# SAUSA300_2539 – Aminotransferase, Staphylococcus aureus

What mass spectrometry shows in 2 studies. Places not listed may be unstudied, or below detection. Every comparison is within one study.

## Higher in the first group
  Staphylococcus aureus JE2 (MRSA) cultures grown on agar; growth on bovine serum vs growth on BHI: quantified only in Serum (n=5)
  Staphylococcus aureus JE2 (MRSA) cultures grown on agar; growth in milk vs growth on BHI: quantified only in Milk (n=5)

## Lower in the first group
  Staphylococcus aureus USA300 Lac (JE2) cells; 6 µM L15 (5 h) vs DMSO: 2.2-fold (n=4)